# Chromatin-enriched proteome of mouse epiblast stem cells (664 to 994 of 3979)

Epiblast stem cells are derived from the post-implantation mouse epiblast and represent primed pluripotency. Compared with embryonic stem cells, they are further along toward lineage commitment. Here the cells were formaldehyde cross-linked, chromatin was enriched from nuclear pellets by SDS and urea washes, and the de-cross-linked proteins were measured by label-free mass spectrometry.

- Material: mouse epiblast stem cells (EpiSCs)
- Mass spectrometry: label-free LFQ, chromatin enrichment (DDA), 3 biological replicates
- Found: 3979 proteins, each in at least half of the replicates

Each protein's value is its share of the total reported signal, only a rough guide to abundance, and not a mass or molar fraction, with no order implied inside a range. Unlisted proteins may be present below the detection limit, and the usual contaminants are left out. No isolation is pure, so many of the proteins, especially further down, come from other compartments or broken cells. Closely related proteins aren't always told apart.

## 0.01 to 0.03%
- Aatf – Protein AATF
- Acaca – Acetyl-CoA carboxylase 1
- Ahdc1 – Transcription factor Gibbin
- Akap12 – A-kinase anchor protein 12
- Aldh2 – Aldehyde dehydrogenase, mitochondrial
- Anp32e – Acidic leucine-rich nuclear phosphoprotein 32 family member E
- Anxa11 – Annexin A11
- Anxa7 – Annexin A7
- Ap2a1 – AP-2 complex subunit alpha-1
- Ap2m1 – AP-2 complex subunit mu
- Arcn1 – Coatomer subunit delta
- Arid2 – AT-rich interactive domain-containing protein 2
- Atad2 – ATPase family AAA domain-containing protein 2
- Atic – Bifunctional purine biosynthesis protein ATIC
- Banf1 – Barrier-to-autointegration factor
- Baz2a – Bromodomain adjacent to zinc finger domain protein 2A
- Bms1 – BMS1 homolog, ribosome assembly protein (Yeast)
- Bod1l – Biorientation of chromosomes in cell division protein 1-like 1
- Bptf – Bromodomain PHD finger transcription factor
- Brd3 – Bromodomain-containing protein 3
- Btaf1 – B-TFIID TATA-box binding protein associated factor 1
- Bysl – Bystin
- Calr – Calreticulin
- Cand2 – Cullin-associated NEDD8-dissociated protein 2
- Capzb – F-actin-capping protein subunit beta
- Cdc37 – Hsp90 co-chaperone Cdc37
- Cdh1 – Cadherin-1
- Cdk12 – Cyclin-dependent kinase 12
- Celf1 – CUGBP Elav-like family member 1
- Cenpf – Centromere protein F
- Champ1 – Chromosome alignment-maintaining phosphoprotein 1
- Chd1 – Chromodomain-helicase-DNA-binding protein 1
- Chtop – Chromatin target of PRMT1 protein
- Cit – Citron Rho-interacting kinase
- Ckap5 – Cytoskeleton-associated protein 5
- Ckb – Creatine kinase B-type
- Clic4 – Chloride intracellular channel protein 4
- Cnn1 – Calponin-1
- Col18a1 – Collagen alpha-1(XVIII) chain
- Copb2 – Coatomer subunit beta'
- Crebbp – Histone lysine acetyltransferase CREBBP
- Crip2 – Cysteine-rich protein 2
- Csde1 – Cold shock domain-containing protein E1
- Csnk2a1 – Casein kinase II subunit alpha
- Csrp2 – Cysteine and glycine-rich protein 2
- Cstf2t – Cleavage stimulation factor subunit 2 tau variant
- Cttn – Src substrate cortactin
- Cul1 – Cullin-1
- Cul2 – Cullin-2
- Cwc15 – Spliceosome-associated protein CWC15 homolog
- Cwc22 – Pre-mRNA-splicing factor CWC22 homolog
- Dctn1 – Dynactin subunit 1
- Ddx10 – Probable ATP-dependent RNA helicase DDX10
- Ddx41 – Probable ATP-dependent RNA helicase DDX41
- Ddx47 – Probable ATP-dependent RNA helicase DDX47
- Ddx50 – ATP-dependent RNA helicase DDX50
- Ddx51 – ATP-dependent RNA helicase DDX51
- Dhx37 – DEAH (Asp-Glu-Ala-His) box polypeptide 37
- Diaph1 – Protein diaphanous homolog 1
- Dimt1 – Dimethyladenosine transferase
- Dnajc9 – DnaJ homolog subfamily C member 9
- Dnm1l – Dynamin-1-like protein
- Dnm2 – Dynamin-2
- Dpf2 – Zinc finger protein ubi-d4
- E9PV77
- Eed – Polycomb protein EED
- Ehmt1 – Histone-lysine N-methyltransferase EHMT1
- Ehmt2 – Histone-lysine N-methyltransferase EHMT2
- Eif2s1 – Eukaryotic translation initiation factor 2 subunit 1
- Eif3b – Eukaryotic translation initiation factor 3 subunit B
- Eif3d – Eukaryotic translation initiation factor 3 subunit D
- Eif3e – Eukaryotic translation initiation factor 3 subunit E
- Eif3f – Eukaryotic translation initiation factor 3 subunit F
- Eif3l – Eukaryotic translation initiation factor 3 subunit L
- Eif4g2 – Eukaryotic translation initiation factor 4 gamma 2
- Eif4h – Eukaryotic translation initiation factor 4H
- Elp1 – Elongator complex protein 1
- Emd – Emerin
- Eps15l1 – Epidermal growth factor receptor substrate 15-like 1
- Erc1 – ELKS/Rab6-interacting/CAST family member 1
- Esd – S-formylglutathione hydrolase
- Esf1 – ESF1 homolog
- Etf1 – Eukaryotic peptide chain release factor subunit 1
- Fabp5 – Fatty acid-binding protein 5
- Fam169a – Soluble lamin-associated protein of 75 kDa
- Fam50a – Protein FAM50A
- Fanci – Fanconi anemia group I protein homolog
- Farsb – Phenylalanine--tRNA ligase beta subunit
- Fhl3 – Four and a half LIM domains protein 3
- Fip1l1 – Pre-mRNA 3'-end-processing factor FIP1
- Fkbp5 – Peptidyl-prolyl cis-trans isomerase FKBP5
- Frg1 – Protein FRG1
- Fxr1 – RNA-binding protein FXR1
- Gars1 – Glycine--tRNA ligase
- Gbp1 – Guanylate-binding protein 1
- Glg1 – Golgi apparatus protein 1
- Gnai2 – Guanine nucleotide-binding protein G(i) subunit alpha-2
- Gnl2 – Nucleolar GTP-binding protein 2
- Golga4 – Golgin subfamily A member 4
- Gpx4 – Phospholipid hydroperoxide glutathione peroxidase GPX4
- Gtf2b – Transcription initiation factor IIB
- Gtf2e1 – General transcription factor IIE subunit 1
- Gtf2f1 – General transcription factor IIF subunit 1
- Gtf2f2 – General transcription factor IIF subunit 2
- Gtf3c3 – General transcription factor IIIC, polypeptide 3
- H1-0 – Histone H1.0
- Hdgfl2 – Hepatoma-derived growth factor-related protein 2
- Heatr3 – HEAT repeat-containing protein 3
- Hk2 – Hexokinase-2
- Hmgn2 – Non-histone chromosomal protein HMG-17
- Hmgn5 – High mobility group nucleosome-binding domain-containing protein 5
- Hnrnpdl – Heterogeneous nuclear ribonucleoprotein D-like
- Hnrnph2 – Heterogeneous nuclear ribonucleoprotein H2
- Hnrnph3 – Heterogeneous nuclear ribonucleoprotein H3
- Hp1bp3 – Heterochromatin protein 1-binding protein 3
- Hpf1 – Histone PARylation factor 1
- Incenp – Inner centromere protein
- Ints1 – Integrator complex subunit 1
- Ints3 – Integrator complex subunit 3
- Ints4 – Integrator complex subunit 4
- Irf2bp2 – Interferon regulatory factor 2-binding protein 2
- Jade1 – Protein Jade-1
- Jmjd1c – Probable JmjC domain-containing histone demethylation protein 2C
- Kars1 – Lysine--tRNA ligase
- Kdm3a – Lysine-specific demethylase 3A
- Kdm3b – Lysine-specific demethylase 3B
- Kdm5b – Lysine-specific demethylase 5B
- Kif20b – Kinesin-like protein KIF20B
- Kif22 – Kinesin-like protein KIF22
- Kif2c – Kinesin-like protein KIF2C
- Knop1 – Lysine-rich nucleolar protein 1
- Krr1 – KRR1 small subunit processome component homolog
- Lama5 – Laminin subunit alpha-5
- Lamc1 – Laminin subunit gamma-1
- Larp7 – La-related protein 7
- Lefty1/Lefty2 – Left-right determination factor 1
- Lmo7 – LIM domain only 7
- Lpp – Lipoma-preferred partner homolog
- Lrrc59 – Leucine-rich repeat-containing protein 59
- LRWD1 – Leucine-rich repeat and WD repeat-containing protein 1
- Lta4h – Leukotriene A-4 hydrolase
- Luc7l2 – Putative RNA-binding protein Luc7-like 2
- Magoh/Magohb – Protein mago nashi homolog
- Map4 – Microtubule-associated protein 4
- Mapk1 – Mitogen-activated protein kinase 1
- Mars1 – Methionine--tRNA ligase, cytoplasmic
- Mbd3 – Methyl-CpG-binding domain protein 3
- Mcm3ap – Germinal-center associated nuclear protein
- Mfap1 – Microfibrillar-associated protein 1
- Mga – MAX gene-associated protein
- Mnat1 – CDK-activating kinase assembly factor MAT1
- Mov10 – Putative helicase MOV-10
- Mprip – Myosin phosphatase Rho-interacting protein
- Mta3 – Metastasis-associated protein MTA3
- Mtap – S-methyl-5'-thioadenosine phosphorylase
- Myo18a – Unconventional myosin-XVIIIa
- Ncapg – Non-SMC condensin I complex, subunit G
- Ncaph – Condensin complex subunit 2
- Ngdn – Neuroguidin
- Nid2 – Nidogen-2
- Noc4l – Nucleolar complex protein 4 homolog
- Nol8 – Nucleolar protein 8
- Nsf – Vesicle-fusing ATPase
- Nsfl1c – NSFL1 cofactor p47
- Nudt21 – Cleavage and polyadenylation specificity factor subunit 5
- Nup35 – Nucleoporin NUP35
- Nup54 – Nuclear pore complex protein Nup54
- Nup62 – Nuclear pore glycoprotein p62
- Nup88 – Nuclear pore complex protein Nup88
- Orc3 – Origin recognition complex subunit 3
- Pabpn1 – Polyadenylate-binding protein 2
- Paf1 – RNA polymerase II-associated factor 1 homolog
- Palld – Palladin
- Park7 – Parkinson disease protein 7 homolog
- Parn – Poly(A)-specific ribonuclease PARN
- Parp2 – Poly [ADP-ribose] polymerase 2
- Pcnp – PEST proteolytic signal-containing nuclear protein
- Pfas – Phosphoribosylformylglycinamidine synthase
- Pgls – 6-phosphogluconolactonase
- Phf3 – PHD finger protein 3
- Picalm – Phosphatidylinositol-binding clathrin assembly protein
- Pkp2 – Plakophilin-2
- Plekha7 – Pleckstrin homology domain-containing family A member 7
- Plin3 – Perilipin-3
- Pls3 – Plastin-3
- Pold2 – DNA polymerase delta subunit 2
- Polr1a – DNA-directed RNA polymerase I subunit RPA1
- Pou5f1 – POU domain, class 5, transcription factor 1
- Ppan – Suppressor of SWI4 1 homolog
- Ppig – Peptidyl-prolyl cis-trans isomerase G
- Ppp1r10 – Serine/threonine-protein phosphatase 1 regulatory subunit 10
- Ppp2r5d – Serine/threonine-protein phosphatase 2A 56 kDa regulatory subunit
- Prdx4 – Peroxiredoxin-4
- Prdx6 – Peroxiredoxin-6
- Prkdc – DNA-dependent protein kinase catalytic subunit
- Prp4k – Serine/threonine-protein kinase PRP4 homolog
- Psmc1 – 26S proteasome regulatory subunit 4
- Psmc2 – 26S proteasome regulatory subunit 7
- Psmc3 – 26S proteasome regulatory subunit 6A
- Psmc5 – 26S proteasome regulatory subunit 8
- Psmd11 – 26S proteasome non-ATPase regulatory subunit 11
- Psmd12 – 26S proteasome non-ATPase regulatory subunit 12
- Psmd13 – 26S proteasome non-ATPase regulatory subunit 13
- Psmd3 – 26S proteasome non-ATPase regulatory subunit 3
- Psmd5 – 26S proteasome non-ATPase regulatory subunit 5
- Psme3 – Proteasome activator complex subunit 3
- Ptbp2 – Polypyrimidine tract-binding protein 2
- Pwp1 – Periodic tryptophan protein 1 homolog
- Pwp2 – Periodic tryptophan protein 2 homolog
- Qars1 – Glutamine--tRNA ligase
- Qki – KH domain-containing RNA-binding protein QKI
- Rad21 – Double-strand-break repair protein rad21 homolog
- Rae1 – mRNA export factor
- Rai14 – Ankycorbin
- Ranbp1 – Ran-specific GTPase-activating protein
- Ranbp3 – Ran-binding protein 3
- Rbbp6 – E3 ubiquitin-protein ligase RBBP6
- Rbm15 – RNA-binding protein 15
- Rbm19 – Probable RNA-binding protein 19
- Rbm22 – Pre-mRNA-splicing factor RBM22
- Rbm27 – RNA-binding protein 27
- Rbm8a – RNA-binding protein 8A
- Rbmxl2
- Rbpj – Recombining binding protein suppressor of hairless
- Rbpms2 – RNA-binding protein with multiple splicing 2
- Rcl1 – RNA 3'-terminal phosphate cyclase-like protein
- Rfc1 – Replication factor C subunit 1
- Rfc2 – Replication factor C subunit 2
- Rfc4 – Replication factor C subunit 4
- Rfc5 – Replication factor C subunit 5
- Rhoa – Transforming protein RhoA
- Rnf2 – E3 ubiquitin-protein ligase RING2
- Rnf20 – E3 ubiquitin-protein ligase BRE1A
- Rnf40 – E3 ubiquitin-protein ligase BRE1B
- Rnmt – mRNA cap guanine-N(7) methyltransferase
- Rpl10/Rpl10l – Large ribosomal subunit protein uL16
- Rpl10a – Large ribosomal subunit protein uL1
- Rpl13a – Large ribosomal subunit protein uL13
- Rpl22 – Large ribosomal subunit protein eL22
- Rpl26 – Large ribosomal subunit protein uL24
- Rpl28 – Large ribosomal subunit protein eL28
- Rpl32 – Large ribosomal subunit protein eL32
- Rpl35a – Large ribosomal subunit protein eL33
- Rpl7 – Large ribosomal subunit protein uL30
- Rplp0 – Large ribosomal subunit protein uL10
- Rpn1 – Dolichyl-diphosphooligosaccharide--protein glycosyltransferase subunit 1
- Rps12 – Small ribosomal subunit protein eS12
- Rps17 – Small ribosomal subunit protein eS17
- Rps20 – Small ribosomal subunit protein uS10
- Rps27 – Small ribosomal subunit protein eS27
- Rps6ka1 – Ribosomal protein S6 kinase alpha-1
- Rps7 – Small ribosomal subunit protein eS7
- Rrp1 – Ribosomal RNA processing protein 1 homolog A
- Rrp9 – U3 small nucleolar RNA-interacting protein 2
- Rrs1 – Ribosome biogenesis regulatory protein homolog
- Rsrc2 – Arginine/serine-rich coiled-coil protein 2
- Rtf1 – RNA polymerase-associated protein RTF1 homolog
- RTRAF – RNA transcription, translation and transport factor protein
- Scaf11 – SR-related CTD-associated factor 11
- Scaf8 – SR-related and CTD-associated factor 8
- Senp3 – Sentrin-specific protease 3
- Septin11 – Septin-11
- Septin2 – Septin-2
- Septin7 – Septin-7
- Serbp1 – SERPINE1 mRNA-binding protein 1
- Sf3b6 – Splicing factor 3B subunit 6
- Shroom2 – Protein Shroom2
- Sltm – SAFB-like transcription modulator
- Smarce1 – SWI/SNF-related matrix-associated actin-dependent regulator of chromatin subfamily E member 1
- Smc5 – Structural maintenance of chromosomes protein 5
- Smndc1 – Survival of motor neuron-related-splicing factor 30
- Smpd4 – Sphingomyelin phosphodiesterase 4
- Snrpa1 – U2 small nuclear ribonucleoprotein A'
- Snrpb/Snrpn – Small nuclear ribonucleoprotein-associated protein B
- Snrpd1 – Small nuclear ribonucleoprotein Sm D1
- Spag7 – Sperm-associated antigen 7
- Srsf11 – Serine and arginine-rich splicing factor 11
- Srsf9 – Serine/arginine-rich splicing factor 9
- Stag2 – Cohesin subunit SA-2
- Strap – Serine-threonine kinase receptor-associated protein
- Strbp – Spermatid perinuclear RNA-binding protein
- Sumo1 – Small ubiquitin-related modifier 1
- Sun1 – SUN domain-containing protein 1
- Surf6 – Surfeit locus protein 6
- Syncrip – Heterogeneous nuclear ribonucleoprotein Q
- Taldo1 – Transaldolase
- Tasor – Protein TASOR
- Tecr – Very-long-chain enoyl-CoA reductase
- Tet1 – Methylcytosine dioxygenase TET1
- Tfip11 – Tuftelin-interacting protein 11
- Thoc2 – THO complex subunit 2
- Thumpd1 – THUMP domain-containing protein 1
- Timeless – Protein timeless homolog
- Tln2 – Talin-2
- Tnpo3 – Transportin-3
- Tpt1 – Translationally-controlled tumor protein
- Tra2a – Transformer-2 protein homolog alpha
- Trim24 – Transcription intermediary factor 1-alpha
- Txn – Thioredoxin
- Txnl1 – Thioredoxin-like protein 1
- Txnrd1 – Thioredoxin reductase 1, cytoplasmic
- Ube2i – SUMO-conjugating enzyme UBC9
- Ube2l3 – Ubiquitin-conjugating enzyme E2 L3
- Ube4b – Ubiquitin conjugation factor E4 B
- Ubxn1 – UBX domain-containing protein 1
- Ubxn7 – UBX domain-containing protein 7
- Umps – Uridine 5'-monophosphate synthase
- Urb2 – URB2 ribosome biogenesis 2 homolog (S. cerevisiae)
- Usp39 – Ubiquitin carboxyl-terminal hydrolase 39
- Utf1 – Undifferentiated embryonic cell transcription factor 1
- Utp4 – U3 small nucleolar RNA-associated protein 4 homolog
- Utp6 – U3 small nucleolar RNA-associated protein 6 homolog
- Vasp – Vasodilator-stimulated phosphoprotein
- Vrk1 – Serine/threonine-protein kinase VRK1
- Vwa5a – von Willebrand factor A domain-containing protein 5A
- Wdr12 – Ribosome biogenesis protein WDR12
- Wdr75 – WD repeat-containing protein 75
- Wdr82 – WD repeat-containing protein 82
- Wiz – Widely-interspaced zinc finger motifs
- Xab2 – Pre-mRNA-splicing factor SYF1
- Xpot – Exportin-T
- Xrcc1 – DNA repair protein XRCC1
- Ybx1 – Y-box-binding protein 1
- Ywhab – 14-3-3 protein beta/alpha
- Ywhah – 14-3-3 protein eta
- Zc3h4 – Zinc finger CCCH domain-containing protein 4
- Zc3hc1 – Zinc finger C3HC-type protein 1
- Znf106 – Zinc finger protein 106
- Znf207 – BUB3-interacting and GLEBS motif-containing protein ZNF207
- Zranb2 – Zinc finger Ran-binding domain-containing protein 2
- Zyx – Zyxin